Escherichia coli rplE (Large ribosomal subunit protein uL5)

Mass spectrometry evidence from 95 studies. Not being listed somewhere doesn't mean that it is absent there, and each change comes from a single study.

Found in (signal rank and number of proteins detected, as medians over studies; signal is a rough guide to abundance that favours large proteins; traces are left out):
- cultured cells (Escherichia coli with Escherichia phage hildybeyeler) | no. 18 of 2400 (1 study)
- cultured cells (Escherichia coli with Escherichia virus T7) | no. 23 of 2700 (1 study)
- cultured cells (Escherichia coli with Eggerthella lenta) | no. 26 of 1300 (1 study)
- cultured cells (Escherichia coli with Piromyces finnis) | no. 37 of 1600 (1 study)
- adhered cells | no. 32 of 1000 (1 study)
- cultured cells | no. 40 of 1600 (73 studies, middle half 28 to 67)
- biofilm | no. 49 of 2100 (2 studies, 37 to 61)
- bdelloplasts (Escherichia coli with Bdellovibrio bacteriovorus) | no. 31 of 670 (1 study)
- SNU-C5 cells (Homo sapiens with Escherichia coli) | no. 2100 of 9100 (1 study)

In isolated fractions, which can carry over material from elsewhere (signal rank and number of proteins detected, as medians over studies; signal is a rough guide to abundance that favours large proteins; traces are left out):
- cultured cells, 50S ribosomal particles | no. 1 of 860 (1 study)
- cultured cells, 40S particles | no. 4 of 1000 (1 study)
- cultured cells, soluble fraction | no. 7 of 2100 (1 study)
- cultured cells, 50S ribosomal subunits | no. 7 of 560 (1 study)
- cultured cells, membrane vesicles, gradient fraction 6 | no. 20 of 2000 (1 study)
- cultured cells, membrane vesicles, gradient fraction 7 | no. 22 of 2000 (1 study)
- cultured cells, membrane vesicles, gradient fraction 8 | no. 22 of 2000 (1 study)
- cultured cells, membrane vesicles, gradient fraction 11 | no. 23 of 1900 (1 study)
- cultured cells, Tris/SDS-soluble fraction | no. 14 of 650 (1 study)
- cultured cells, membrane vesicles, gradient fraction 5 | no. 27 of 2000 (1 study)
- cultured cells, soluble high molecular weight fraction | no. 28 of 1800 (1 study)
- cultured cells, membrane vesicles, gradient fraction 4 | no. 34 of 2000 (1 study)
- cultured cells, membrane vesicles | no. 32 of 1500 (1 study)
- cultured cells, insoluble fraction | no. 34 of 1500 (4 studies, 3 to 46)
- cultured cells, Tris/Triton X-100-soluble fraction | no. 25 of 820 (1 study)
- cultured cells, membranes | no. 40 of 1600 (2 studies, 24 to 56)
- cultured cells, membrane vesicles, gradient fraction 3 | no. 45 of 1600 (1 study)
- cultured cells, inclusion bodies | no. 38 of 1100 (1 study)
- cultured cells, ribosomes | no. 28 of 460 (2 studies, 17 to 38)
- cultured cells, 30S ribosomal particles | no. 43 of 1000 (1 study)
- cultured cells, OOPS interphase | no. 89 of 1100 (1 study)
- cultured cells, extracellular vesicles | no. 76 of 660 (2 studies, 30 to 120)
- colony biofilm, outer membrane and extracellular matrix | no. 78 of 610 (1 study)
- cultured cells, Tris-soluble fraction | no. 97 of 830 (1 study)
- cultured cells, protein aggregates | no. 170 of 2400 (1 study)
- cultured cells, outer membrane | no. 120 of 400 (1 study)

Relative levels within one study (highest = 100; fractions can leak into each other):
- fractions of cultured cells: Tris/Triton X-100-soluble fraction 100, Tris/SDS-soluble fraction 88, Tris-soluble fraction 17

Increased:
- Escherichia coli W3110 Δrha cells carrying a rhamnose-inducible expression vector, grown in LB; periplasmic hGH production (DsbA signal peptide) vs empty vector: 2.3× (n=3)
- Escherichia coli W3110 Δrha cells carrying a rhamnose-inducible expression vector, grown in LB; periplasmic hGH production (OmpA signal peptide) vs empty vector: 2.3× (n=3)
- human SNU-C5 colorectal cancer cells; EPEC-0 infection (2 h) vs uninfected: 13× (n=2)
- human SNU-C5 colorectal cancer cells; EPEC-1 infection (2 h) vs uninfected: 69× (n=2)
- human SNU-C5 colorectal cancer cells; EPEC-2 infection (2 h) vs uninfected: 55× (n=2)
- human SNU-C5 colorectal cancer cells; EPEC-1 TirAA infection (2 h) vs uninfected: 82× (n=2)

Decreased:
- 20S particles from sucrose gradients of Escherichia coli K-12 cells vs 30S ribosomal particles from sucrose gradients of Escherichia coli K-12 cells; 20S particles vs 30S particles, both in rneΔMTS strain: 8.3× (n=3)
- 40S particles from sucrose gradients of Escherichia coli K-12 cells vs 50S ribosomal particles from sucrose gradients of Escherichia coli K-12 cells; 40S particles vs 50S particles, both in rneΔMTS strain: 1.8× (n=4)
- engineered formatotrophic Escherichia coli K4 strains; K4M* strain vs K4e parental strain: 1.8× (n=3)
- engineered formatotrophic Escherichia coli K4 strains; evolved K4Me1 vs K4e parental strain: 1.5× (n=3)
- engineered formatotrophic Escherichia coli K4 strains; evolved K4Me2 vs K4e parental strain: 1.8× (n=3)

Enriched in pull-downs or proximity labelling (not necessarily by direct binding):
- anti-FLAG pull-downs from Escherichia coli K12 lysate with TEV elution; RpoB-SPA pull-down vs untagged K12 mock pull-down: 2.4× (n=3, technical repeats)
- anti-FLAG pull-downs of peptidisc-reconstituted membrane proteome from Escherichia coli K-12 cells; SecY-SPA pull-down vs control pull-down: 2.3× (n=3)
- phagosome lumen proximity-labeling pull-downs from immortalized mouse bone marrow-derived macrophages; HRP-coated E. coli phagosome labeling vs unlabeled E. coli control: quantified only in HRP E. coli (n=3)

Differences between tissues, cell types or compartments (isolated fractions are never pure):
- Escherichia coli K-12 MG1655 cells grown in LB to early stationary phase; Tris/Triton X-100-soluble fraction vs Tris-soluble fraction: 8.8× higher (n=3)
- Escherichia coli K-12 MG1655 cells grown in LB to early stationary phase; Tris/SDS-soluble fraction vs Tris-soluble fraction: 5.6× higher (n=3)
- Escherichia coli cultured cells; outer membrane vesicles vs parent whole bacteria: 1.9× higher (n=3)